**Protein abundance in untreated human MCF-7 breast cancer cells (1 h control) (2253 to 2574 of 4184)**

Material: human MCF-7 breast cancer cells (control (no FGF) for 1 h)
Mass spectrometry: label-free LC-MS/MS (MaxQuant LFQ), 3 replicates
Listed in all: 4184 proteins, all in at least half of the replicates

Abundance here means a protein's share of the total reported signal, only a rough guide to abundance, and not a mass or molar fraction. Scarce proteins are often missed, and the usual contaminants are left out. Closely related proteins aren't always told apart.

ATPase WRNIP1 (WRNIP1) [Q96S55]: 62 ppm; NEDD8-activating enzyme E1 catalytic subunit (UBA3) [Q8TBC4]: 62 ppm; BolA-like protein 1 (BOLA1) [Q9Y3E2]: 62 ppm; Copper chaperone for superoxide dismutase (CCS) [O14618]: 62 ppm; Kinesin light chain 1 (KLC1) [Q07866]: 62 ppm; E3 ubiquitin-protein ligase UBR2 (UBR2) [Q8IWV8]: 62 ppm; 5-formyltetrahydrofolate cyclo-ligase (MTHFS) [P49914]: 62 ppm; Ankyrin repeat domain-containing protein 17 (ANKRD17) [O75179]: 62 ppm; Heme-binding protein 2 (HEBP2) [Q9Y5Z4]: 62 ppm; Translation initiation factor eIF2B subunit gamma (EIF2B3) [Q9NR50]: 62 ppm; Sulfotransferase 1A1 (SULT1A1/SULT1A2) [P50225]: 62 ppm; PIH1 domain-containing protein 1 (PIH1D1) [Q9NWS0]: 62 ppm; Arfaptin-2 (ARFIP2) [P53365]: 62 ppm; NF-kappa-B-repressing factor (NKRF) [O15226]: 62 ppm; Cytosolic Fe-S cluster assembly factor NUBP1 (NUBP1) [P53384]: 61 ppm; Small ribosomal subunit protein mS25 (MRPS25) [P82663]: 61 ppm; Protein RER1 (RER1) [O15258]: 61 ppm; Exportin-7 (XPO7) [Q9UIA9]: 61 ppm; CDP-diacylglycerol--inositol 3-phosphatidyltransferase (CDIPT) [O14735]: 61 ppm; Tetratricopeptide repeat protein 9C (TTC9C) [Q8N5M4]: 61 ppm; p21-activated protein kinase-interacting protein 1 (PAK1IP1) [Q9NWT1]: 61 ppm; Small ribosomal subunit protein mS35 (MRPS35) [P82673]: 61 ppm; Transmembrane protein 33 (TMEM33) [P57088]: 61 ppm; Ataxin-10 (ATXN10) [Q9UBB4]: 61 ppm; Endosome/lysosome-associated apoptosis and autophagy regulator 1 (ELAPOR1) [Q6UXG2]: 61 ppm; Xaa-Pro dipeptidase (PEPD) [P12955]: 61 ppm; CWF19-like protein 1 (CWF19L1) [Q69YN2]: 61 ppm.
Vesicle transport protein SEC20 (BNIP1) [Q12981]: 61 ppm; FMR1-interacting protein NUFIP2 (NUFIP2) [Q7Z417]: 61 ppm; HIG1 domain family member 2A, mitochondrial (HIGD2A) [Q9BW72]: 61 ppm; ATP-dependent DNA/RNA helicase DHX36 (DHX36) [Q9H2U1]: 61 ppm; Protein numb homolog (NUMB) [P49757]: 61 ppm; Exocyst complex component 4 (EXOC4) [Q96A65]: 61 ppm; Core histone macro-H2A.2 (MACROH2A2) [Q9P0M6]: 61 ppm; Aldehyde dehydrogenase family 16 member A1 (ALDH16A1) [Q8IZ83]: 61 ppm; Ubiquitin-like modifier-activating enzyme 6 (UBA6) [A0AVT1]: 61 ppm; Sperm-associated antigen 7 (SPAG7) [O75391]: 61 ppm; RAB7A-interacting MON1-CCZ1 complex subunit 1 (RIMOC1) [A6NDU8]: 61 ppm; Transducin-like enhancer protein 3 (TLE3) [Q04726]: 61 ppm; Aldo-keto reductase family 1 member C2 (AKR1C2) [P52895]: 60 ppm; La-related protein 4 (LARP4) [Q71RC2]: 60 ppm; E3 ubiquitin-protein ligase UBR4 (UBR4) [Q5T4S7]: 60 ppm; THO complex subunit 7 (THOC7) [Q6I9Y2]: 60 ppm; Succinate-semialdehyde dehydrogenase, mitochondrial (ALDH5A1) [P51649]: 60 ppm; EH domain-containing protein 4 (EHD4) [Q9H223]: 60 ppm; Probable rRNA-processing protein EBP2 (EBNA1BP2) [Q99848]: 60 ppm; Syntaxin-4 (STX4) [Q12846]: 60 ppm; Peroxisomal acyl-coenzyme A oxidase 1 (ACOX1) [Q15067]: 60 ppm; Signal transducing adapter molecule 1 (STAM) [Q92783]: 60 ppm; Isoamyl acetate-hydrolyzing esterase 1 homolog (IAH1) [Q2TAA2]: 60 ppm; Serine/threonine-protein phosphatase 4 regulatory subunit 2 (PPP4R2) [Q9NY27]: 60 ppm; Large ribosomal subunit protein mL42 (MRPL42) [Q9Y6G3]: 60 ppm; Ribosome-recycling factor, mitochondrial (MRRF) [Q96E11]: 60 ppm; Large ribosomal subunit protein mL54 (MRPL54) [Q6P161]: 60 ppm.
Protein FAM91A1 (FAM91A1) [Q658Y4]: 60 ppm; RNA-binding protein 10 (RBM10) [P98175]: 60 ppm; Importin subunit alpha-4 (KPNA3) [O00505]: 60 ppm; Translation initiation factor eIF2B subunit beta (EIF2B2) [P49770]: 59 ppm; Exosome complex component RRP46 (EXOSC5) [Q9NQT4]: 59 ppm; Protein FAM234B (FAM234B) [A2RU67]: 59 ppm; Transcription factor p65 (RELA) [Q04206]: 59 ppm; Mannose-1-phosphate guanylyltransferase catalytic subunit beta (GMPPB) [Q9Y5P6]: 59 ppm; NAD kinase 2, mitochondrial (NADK2) [Q4G0N4]: 59 ppm; Cathepsin B (CTSB) [P07858]: 59 ppm; Probable bifunctional dTTP/UTP pyrophosphatase/methyltransferase protein (ASMTL) [O95671]: 59 ppm; Protein Hook homolog 1 (HOOK1) [Q9UJC3]: 59 ppm; Large ribosomal subunit protein mL44 (MRPL44) [Q9H9J2]: 59 ppm; Dihydropteridine reductase (QDPR) [P09417]: 59 ppm; Guanine nucleotide-binding protein subunit alpha-13 (GNA13) [Q14344]: 59 ppm; Ladinin-1 (LAD1) [O00515]: 59 ppm; DNA-directed RNA polymerases I, II, and III subunit RPABC5 (POLR2L) [P62875]: 59 ppm; 2-methoxy-6-polyprenyl-1,4-benzoquinol methylase, mitochondrial (COQ5) [Q5HYK3]: 59 ppm; Large ribosomal subunit protein uL4m (MRPL4) [Q9BYD3]: 59 ppm; Protein VAC14 homolog (VAC14) [Q08AM6]: 59 ppm; Glycogen [starch] synthase, muscle (GYS1) [P13807]: 59 ppm; Syndecan-4 (SDC4) [P31431]: 59 ppm; Protein TASOR 2 (TASOR2) [Q5VWN6]: 59 ppm; GTP-binding protein 4 (GTPBP4) [Q9BZE4]: 58 ppm; DNA-directed RNA polymerase II subunit RPB3 (POLR2C) [P19387]: 58 ppm; Iron-sulfur cluster assembly 2 homolog, mitochondrial (ISCA2) [Q86U28]: 58 ppm; DNA replication complex GINS protein PSF3 (GINS3) [Q9BRX5]: 58 ppm.
WD repeat-containing protein 11 (WDR11) [Q9BZH6]: 58 ppm; Phospholipase A-2-activating protein (PLAA) [Q9Y263]: 58 ppm; Dolichyl-diphosphooligosaccharide--protein glycosyltransferase subunit TUSC3 (TUSC3) [Q13454]: 58 ppm; N(G),N(G)-dimethylarginine dimethylaminohydrolase 1 (DDAH1) [O94760]: 58 ppm; Inner nuclear membrane protein Man1 (LEMD3) [Q9Y2U8]: 58 ppm; Ribonuclease H2 subunit A (RNASEH2A) [O75792]: 58 ppm; Large ribosomal subunit protein mL62 (MRPL58) [Q14197]: 58 ppm; RNA-binding protein 28 (RBM28) [Q9NW13]: 58 ppm; Arf-GAP domain and FG repeat-containing protein 1 (AGFG1) [P52594]: 58 ppm; Protein RRP5 homolog (PDCD11) [Q14690]: 58 ppm; Tubulin beta-4A chain (TUBB4A) [P04350]: 58 ppm; Nuclear receptor coactivator 5 (NCOA5) [Q9HCD5]: 58 ppm; Armadillo repeat-containing protein 6 (ARMC6) [Q6NXE6]: 58 ppm; MICOS complex subunit MIC26 (APOO) [Q9BUR5]: 58 ppm; Large ribosomal subunit protein mL66 (MRPS18A) [Q9NVS2]: 58 ppm; Squalene monooxygenase (SQLE) [Q14534]: 58 ppm; Large ribosomal subunit protein bL9m (MRPL9) [Q9BYD2]: 58 ppm; Zinc finger protein ZPR1 (ZPR1) [O75312]: 58 ppm; F-box only protein 21 (FBXO21) [O94952]: 58 ppm; Mitochondrial import inner membrane translocase subunit Tim29 (TIMM29) [Q9BSF4]: 57 ppm; NPC intracellular cholesterol transporter 1 (NPC1) [O15118]: 57 ppm; Nuclear protein localization protein 4 homolog (NPLOC4) [Q8TAT6]: 57 ppm; Protein BUD31 homolog (BUD31) [P41223]: 57 ppm; Protein FAM83B (FAM83B) [Q5T0W9]: 57 ppm; BAR/IMD domain-containing adapter protein 2 (BAIAP2) [Q9UQB8]: 57 ppm; Synaptosomal-associated protein 29 (SNAP29) [O95721]: 57 ppm; Forkhead box protein K1 (FOXK1) [P85037]: 57 ppm.
Pyridoxal phosphate homeostasis protein (PLPBP) [O94903]: 57 ppm; Desmoglein-2 (DSG2) [Q14126]: 57 ppm; GA-binding protein alpha chain (GABPA) [Q06546]: 57 ppm; Glycolipid transfer protein (GLTP) [Q9NZD2]: 57 ppm; SWI/SNF-related matrix-associated actin-dependent regulator of chromatin subfamily D member 2 (SMARCD2) [Q92925]: 57 ppm; Sodium-coupled neutral amino acid symporter 2 (SLC38A2) [Q96QD8]: 57 ppm; Dolichyl-diphosphooligosaccharide--protein glycosyltransferase subunit MAGT1 (MAGT1) [Q9H0U3]: 57 ppm; Mini-chromosome maintenance complex-binding protein (MCMBP) [Q9BTE3]: 57 ppm; Endophilin-B2 (SH3GLB2) [Q9NR46]: 57 ppm; A-kinase anchor protein 1, mitochondrial (AKAP1) [Q92667]: 57 ppm; Oligoribonuclease, mitochondrial (REXO2) [Q9Y3B8]: 57 ppm; Sulfide:quinone oxidoreductase, mitochondrial (SQOR) [Q9Y6N5]: 57 ppm; CCR4-NOT transcription complex subunit 1 (CNOT1) [A5YKK6]: 57 ppm; Myb-binding protein 1A (MYBBP1A) [Q9BQG0]: 57 ppm; GTPase-activating protein and VPS9 domain-containing protein 1 (GAPVD1) [Q14C86]: 57 ppm; Zinc finger CCCH domain-containing protein 14 (ZC3H14) [Q6PJT7]: 57 ppm; Negative elongation factor A (NELFA) [Q9H3P2]: 57 ppm; Large ribosomal subunit protein bL19m (MRPL19) [P49406]: 57 ppm; Transcription initiation factor IIA subunit 2 (GTF2A2) [P52657]: 57 ppm; Phosphoacetylglucosamine mutase (PGM3) [O95394]: 57 ppm; Large ribosomal subunit protein uL14m (MRPL14) [Q6P1L8]: 56 ppm; Ubiquinone biosynthesis protein COQ9, mitochondrial (COQ9) [O75208]: 56 ppm; Melanoma-associated antigen D2 (MAGED2) [Q9UNF1]: 56 ppm; Cingulin (CGN) [Q9P2M7]: 56 ppm; Mediator of DNA damage checkpoint protein 1 (MDC1) [Q14676]: 56 ppm; Cytosolic 5'-nucleotidase 3A (NT5C3A) [Q9H0P0]: 56 ppm; Cyclin-dependent kinase 5 (CDK5) [Q00535]: 56 ppm.
SRSF protein kinase 1 (SRPK1) [Q96SB4]: 56 ppm; Striatin-3 (STRN3) [Q13033]: 56 ppm; BolA-like protein 3 (BOLA3) [Q53S33]: 56 ppm; FRAS1-related extracellular matrix protein 2 (FREM2) [Q5SZK8]: 56 ppm; Pseudouridylate synthase TRUB1 (TRUB1) [Q8WWH5]: 56 ppm; Retinol dehydrogenase 13 (RDH13) [Q8NBN7]: 56 ppm; DNA-directed RNA polymerase II subunit RPB1 (POLR2A) [P24928]: 56 ppm; 3-ketodihydrosphingosine reductase (KDSR) [Q06136]: 56 ppm; Nuclear pore complex protein Nup50 (NUP50) [Q9UKX7]: 56 ppm; Small ribosomal subunit protein mS31 (MRPS31) [Q92665]: 56 ppm; Cleavage and polyadenylation specificity factor subunit 2 (CPSF2) [Q9P2I0]: 56 ppm; Splicing factor, suppressor of white-apricot homolog (SFSWAP) [Q12872]: 55 ppm; Protein SSXT (SS18) [Q15532]: 55 ppm; Actin-related protein 2/3 complex subunit 1A (ARPC1A) [Q92747]: 55 ppm; Large ribosomal subunit protein mL48 (MRPL48) [Q96GC5]: 55 ppm; Transcription elongation factor A protein-like 1 (TCEAL1) [Q15170]: 55 ppm; THO complex subunit 5 (THOC5) [Q13769]: 55 ppm; Tyrosine--tRNA ligase, mitochondrial (YARS2) [Q9Y2Z4]: 55 ppm; Regulator of microtubule dynamics protein 3 (RMDN3) [Q96TC7]: 55 ppm; Acid ceramidase (ASAH1) [Q13510]: 55 ppm; Lymphokine-activated killer T-cell-originated protein kinase (PBK) [Q96KB5]: 55 ppm; Biorientation of chromosomes in cell division protein 1-like 1 (BOD1L1) [Q8NFC6]: 55 ppm; RNA-binding protein 47 (RBM47) [A0AV96]: 55 ppm; WASH complex subunit 2A (WASHC2A) [Q641Q2]: 55 ppm; U3 small nucleolar RNA-interacting protein 2 (RRP9) [O43818]: 55 ppm; Large ribosomal subunit protein bL17m (MRPL17) [Q9NRX2]: 55 ppm; Inositol polyphosphate 4-phosphatase type II (INPP4B) [O15327]: 55 ppm.
DNA-directed RNA polymerases I, II, and III subunit RPABC4 (POLR2K) [P53803]: 55 ppm; Kinesin-like protein KIF23 (KIF23) [Q02241]: 55 ppm; Endoplasmic reticulum membrane protein complex subunit 7 (EMC7) [Q9NPA0]: 55 ppm; Coiled-coil-helix-coiled-coil-helix domain-containing protein 5 (CHCHD5) [Q9BSY4]: 55 ppm, seen in 2 of 3; Syntaxin-6 (STX6) [O43752]: 55 ppm; General transcription and DNA repair factor IIH helicase subunit XPD (ERCC2) [P18074]: 55 ppm; SWI/SNF-related matrix-associated actin-dependent regulator of chromatin subfamily B member 1 (SMARCB1) [Q12824]: 55 ppm; Ankyrin repeat and KH domain-containing protein 1 (ANKHD1) [Q8IWZ3]: 55 ppm; RRP15-like protein (RRP15) [Q9Y3B9]: 55 ppm; Deoxyhypusine hydroxylase (DOHH) [Q9BU89]: 55 ppm; Probable tRNA(His) guanylyltransferase (THG1L) [Q9NWX6]: 55 ppm; Ribosome biogenesis protein BOP1 (BOP1) [Q14137]: 55 ppm; Serine palmitoyltransferase 2 (SPTLC2) [O15270]: 55 ppm; Serine/threonine-protein kinase PAK 4 (PAK4) [O96013]: 55 ppm; AMP deaminase 2 (AMPD2) [Q01433]: 55 ppm; Regulation of nuclear pre-mRNA domain-containing protein 1A (RPRD1A) [Q96P16]: 54 ppm; Nuclear pore complex protein Nup214 (NUP214) [P35658]: 54 ppm; Paired amphipathic helix protein Sin3a (SIN3A) [Q96ST3]: 54 ppm; Outer mitochondrial transmembrane helix translocase (ATAD1) [Q8NBU5]: 54 ppm; p53 and DNA damage-regulated protein 1 (PDRG1) [Q9NUG6]: 54 ppm; NHL repeat-containing protein 2 (NHLRC2) [Q8NBF2]: 54 ppm; UBX domain-containing protein 4 (UBXN4) [Q92575]: 54 ppm; 2',3'-cyclic-nucleotide 3'-phosphodiesterase (CNP) [P09543]: 54 ppm; Neural cell adhesion molecule 2 (NCAM2) [O15394]: 54 ppm; RNA polymerase II-associated factor 1 homolog (PAF1) [Q8N7H5]: 54 ppm; Myotubularin-related protein 12 (MTMR12) [Q9C0I1]: 54 ppm; SWI/SNF complex subunit SMARCC1 (SMARCC1) [Q92922]: 54 ppm.
Proline-, glutamic acid- and leucine-rich protein 1 (PELP1) [Q8IZL8]: 54 ppm; A-kinase anchor protein 12 (AKAP12) [Q02952]: 54 ppm; Claudin-7 (CLDN7) [O95471]: 54 ppm, seen in 2 of 3; EEF1A lysine methyltransferase 4 (EEF1AKMT4/EEF1AKMT4-ECE2) [P0DPD7]: 54 ppm; Microfibrillar-associated protein 1 (MFAP1) [P55081]: 54 ppm; A-kinase anchor protein 8-like (AKAP8L) [Q9ULX6]: 54 ppm; Transmembrane 9 superfamily member 4 (TM9SF4) [Q92544]: 54 ppm; Dynein axonemal assembly factor 5 (DNAAF5) [Q86Y56]: 53 ppm; Nondiscriminating glutamyl-tRNA synthetase EARS2, mitochondrial (EARS2) [Q5JPH6]: 53 ppm; Oxysterol-binding protein-related protein 8 (OSBPL8) [Q9BZF1]: 53 ppm; RNA-binding protein 42 (RBM42) [Q9BTD8]: 53 ppm; ATP-binding cassette sub-family F member 3 (ABCF3) [Q9NUQ8]: 53 ppm; Peptidyl-prolyl cis-trans isomerase E (PPIE) [Q9UNP9]: 53 ppm; Guanine nucleotide-binding protein-like 1 (GNL1) [P36915]: 53 ppm; Endoplasmic reticulum-Golgi intermediate compartment protein 2 (ERGIC2) [Q96RQ1]: 53 ppm; RNA-binding protein NOB1 (NOB1) [Q9ULX3]: 53 ppm; CD81 antigen (CD81) [P60033]: 53 ppm; BRI3-binding protein (BRI3BP) [Q8WY22]: 53 ppm; Large subunit GTPase 1 homolog (LSG1) [Q9H089]: 53 ppm; Cancer-related nucleoside-triphosphatase (NTPCR) [Q9BSD7]: 53 ppm; Golgin subfamily A member 2 (GOLGA2) [Q08379]: 53 ppm; Inactive C-alpha-formylglycine-generating enzyme 2 (SUMF2) [Q8NBJ7]: 53 ppm; Ribosomal protein S6 kinase alpha-3 (RPS6KA3) [P51812]: 53 ppm; COX assembly mitochondrial protein 2 homolog (CMC2) [Q9NRP2]: 53 ppm; Zinc finger CCCH-type antiviral protein 1 (ZC3HAV1) [Q7Z2W4]: 53 ppm; Golgin subfamily B member 1 (GOLGB1) [Q14789]: 53 ppm; Diphosphoinositol polyphosphate phosphohydrolase 2 (NUDT4) [Q9NZJ9]: 53 ppm.
tRNA N6-adenosine threonylcarbamoyltransferase (OSGEP) [Q9NPF4]: 53 ppm; Protein tyrosine phosphatase type IVA 1 (PTP4A1) [Q93096]: 53 ppm; Dual specificity protein phosphatase 23 (DUSP23) [Q9BVJ7]: 53 ppm; Translocation protein SEC63 homolog (SEC63) [Q9UGP8]: 53 ppm; Protein kinase C and casein kinase substrate in neurons protein 2 (PACSIN2) [Q9UNF0]: 53 ppm; Coiled-coil and C2 domain-containing protein 1A (CC2D1A) [Q6P1N0]: 53 ppm; Phospholysine phosphohistidine inorganic pyrophosphate phosphatase (LHPP) [Q9H008]: 53 ppm; Sulfiredoxin-1 (SRXN1) [Q9BYN0]: 52 ppm; Ubiquitin-conjugating enzyme E2 G2 (UBE2G2) [P60604]: 52 ppm; BRO1 domain-containing protein BROX (BROX) [Q5VW32]: 52 ppm; ADP-ribose glycohydrolase OARD1 (OARD1) [Q9Y530]: 52 ppm; F-box only protein 22 (FBXO22) [Q8NEZ5]: 52 ppm; Dihydroorotate dehydrogenase (quinone), mitochondrial (DHODH) [Q02127]: 52 ppm; Ras-related protein Rab-5B (RAB5B) [P61020]: 52 ppm; E3 ubiquitin-protein ligase BRE1A (RNF20) [Q5VTR2]: 52 ppm; Syntaxin-binding protein 3 (STXBP3) [O00186]: 52 ppm; COP9 signalosome complex subunit 7b (COPS7B) [Q9H9Q2]: 52 ppm; Set1/Ash2 histone methyltransferase complex subunit ASH2 (ASH2L) [Q9UBL3]: 52 ppm; Thioredoxin domain-containing protein 9 (TXNDC9) [O14530]: 52 ppm; E3 ubiquitin-protein ligase UHRF1 (UHRF1) [Q96T88]: 52 ppm; Serine dehydratase-like (SDSL) [Q96GA7]: 52 ppm; CCR4-NOT transcription complex subunit 3 (CNOT3) [O75175]: 52 ppm; Twinfilin-2 (TWF2) [Q6IBS0]: 52 ppm; ATP-dependent zinc metalloprotease YME1L1 (YME1L1) [Q96TA2]: 52 ppm; SAP30-binding protein (SAP30BP) [Q9UHR5]: 51 ppm; Conserved oligomeric Golgi complex subunit 6 (COG6) [Q9Y2V7]: 51 ppm; Protein CREG1 (CREG1) [O75629]: 51 ppm, seen in 2 of 3.
Vesicle transport through interaction with t-SNAREs homolog 1B (VTI1B) [Q9UEU0]: 51 ppm; Dr1-associated corepressor (DRAP1) [Q14919]: 51 ppm; Methylthioribose-1-phosphate isomerase (MRI1) [Q9BV20]: 51 ppm; RNA-binding protein 12B (RBM12B) [Q8IXT5]: 51 ppm; U3 small nucleolar ribonucleoprotein protein MPP10 (MPHOSPH10) [O00566]: 51 ppm; WD repeat and HMG-box DNA-binding protein 1 (WDHD1) [O75717]: 51 ppm; Nuclear pore complex protein Nup88 (NUP88) [Q99567]: 51 ppm; Golgi integral membrane protein 4 (GOLIM4) [O00461]: 51 ppm; V-type proton ATPase subunit E 1 (ATP6V1E1) [P36543]: 51 ppm; Ribonuclease P protein subunit p30 (RPP30) [P78346]: 51 ppm; WW domain-binding protein 11 (WBP11) [Q9Y2W2]: 51 ppm; Bax inhibitor 1 (TMBIM6) [P55061]: 51 ppm; 4-aminobutyrate aminotransferase, mitochondrial (ABAT) [P80404]: 51 ppm; Synaptobrevin homolog YKT6 (YKT6) [O15498]: 51 ppm; General transcription factor IIF subunit 1 (GTF2F1) [P35269]: 51 ppm; Dysbindin (DTNBP1) [Q96EV8]: 51 ppm; Calcium/calmodulin-dependent protein kinase type II subunit gamma (CAMK2G/CAMK2B) [Q13555]: 51 ppm; Protein kinase C delta type (PRKCD) [Q05655]: 51 ppm; UDP-glucose 4-epimerase (GALE) [Q14376]: 51 ppm; Beta-centractin (ACTR1B) [P42025]: 51 ppm; Protein transport protein Sec24A (SEC24A) [O95486]: 50 ppm; Rab3 GTPase-activating protein non-catalytic subunit (RAB3GAP2) [Q9H2M9]: 50 ppm; RNA-binding protein PNO1 (PNO1) [Q9NRX1]: 50 ppm; Lysine-specific demethylase 3B (KDM3B) [Q7LBC6]: 50 ppm; La-related protein 4B (LARP4B) [Q92615]: 50 ppm; Zinc finger and BTB domain-containing protein 7A (ZBTB7A) [O95365]: 50 ppm; Poly(A) polymerase alpha (PAPOLA) [P51003]: 50 ppm.
Leucyl-cystinyl aminopeptidase (LNPEP) [Q9UIQ6]: 50 ppm; Patatin-like phospholipase domain-containing protein 6 (PNPLA6) [Q8IY17]: 50 ppm; Guanine nucleotide-binding protein G(q) subunit alpha (GNAQ) [P50148]: 50 ppm; La-related protein 7 (LARP7) [Q4G0J3]: 50 ppm; Protein enabled homolog (ENAH) [Q8N8S7]: 50 ppm; AP-3 complex subunit delta-1 (AP3D1) [O14617]: 50 ppm; Importin-8 (IPO8) [O15397]: 50 ppm; Glycogen synthase kinase-3 beta (GSK3B) [P49841]: 50 ppm; MICOS complex subunit MIC13 (MICOS13) [Q5XKP0]: 50 ppm; Abasic site processing protein HMCES (HMCES) [Q96FZ2]: 50 ppm; Integrin-linked kinase-associated serine/threonine phosphatase 2C (ILKAP) [Q9H0C8]: 50 ppm; RNA polymerase II-associated protein 3 (RPAP3) [Q9H6T3]: 50 ppm; Uncharacterized protein C4orf36 (C4orf36) [Q96KX1]: 50 ppm; Cytosolic iron-sulfur assembly component 2A (CIAO2A) [Q9H5X1]: 50 ppm; Stromal cell-derived factor 2 (SDF2) [Q99470]: 50 ppm; ADP-ribosylation factor-like protein 6-interacting protein 4 (ARL6IP4) [Q66PJ3]: 50 ppm; Ubiquilin-2 (UBQLN2) [Q9UHD9]: 50 ppm; Uroporphyrinogen decarboxylase (UROD) [P06132]: 50 ppm; tRNA (guanine(37)-N(1))-methyltransferase (TRMT5) [Q32P41]: 50 ppm; mRNA-capping enzyme (RNGTT) [O60942]: 50 ppm; Syntaxin-7 (STX7) [O15400]: 50 ppm; Vacuolar protein sorting-associated protein 26B (VPS26B) [Q4G0F5]: 50 ppm; Large ribosomal subunit protein uL24m (MRPL24) [Q96A35]: 49 ppm; Zyxin (ZYX) [Q15942]: 49 ppm; DNA repair protein XRCC1 (XRCC1) [P18887]: 49 ppm; DNA replication complex GINS protein SLD5 (GINS4) [Q9BRT9]: 49 ppm; Eukaryotic translation initiation factor 4E-binding protein 2 (EIF4EBP2) [Q13542]: 49 ppm.
General transcription factor 3C polypeptide 5 (GTF3C5) [Q9Y5Q8]: 49 ppm; Procollagen galactosyltransferase 1 (COLGALT1) [Q8NBJ5]: 49 ppm; eEF1A lysine and N-terminal methyltransferase (METTL13) [Q8N6R0]: 49 ppm; THO complex subunit 2 (THOC2) [Q8NI27]: 49 ppm; Exosome complex component RRP4 (EXOSC2) [Q13868]: 49 ppm; Adenylate kinase isoenzyme 6 (AK6) [Q9Y3D8]: 49 ppm; Erlin-1 (ERLIN1) [O75477]: 49 ppm; Ubiquitin carboxyl-terminal hydrolase 15 (USP15) [Q9Y4E8]: 49 ppm; Guanine nucleotide-binding protein-like 3 (GNL3) [Q9BVP2]: 49 ppm; Nucleoporin Nup43 (NUP43) [Q8NFH3]: 49 ppm; Adenosine 3'-phospho 5'-phosphosulfate transporter 1 (SLC35B2) [Q8TB61]: 49 ppm; Pogo transposable element with ZNF domain (POGZ) [Q7Z3K3]: 49 ppm; 2-oxoisovalerate dehydrogenase subunit alpha, mitochondrial (BCKDHA) [P12694]: 49 ppm; Rab-like protein 6 (RABL6) [Q3YEC7]: 49 ppm; E3 ubiquitin-protein ligase UBR5 (UBR5) [O95071]: 49 ppm; Guanylate kinase (GUK1) [Q16774]: 49 ppm; E3 ubiquitin-protein ligase ARIH1 (ARIH1) [Q9Y4X5]: 49 ppm; Succinyl-CoA:3-ketoacid coenzyme A transferase 1, mitochondrial (OXCT1) [P55809]: 49 ppm; Cleavage and polyadenylation specificity factor subunit 1 (CPSF1) [Q10570]: 49 ppm; Flotillin-2 (FLOT2) [Q14254]: 49 ppm; mRNA cap guanine-N(7) methyltransferase (RNMT) [O43148]: 49 ppm; Myelin expression factor 2 (MYEF2) [Q9P2K5]: 48 ppm; 5'-deoxynucleotidase HDDC2 (HDDC2) [Q7Z4H3]: 48 ppm; DNA primase small subunit (PRIM1) [P49642]: 48 ppm; Dystroglycan 1 (DAG1) [Q14118]: 48 ppm.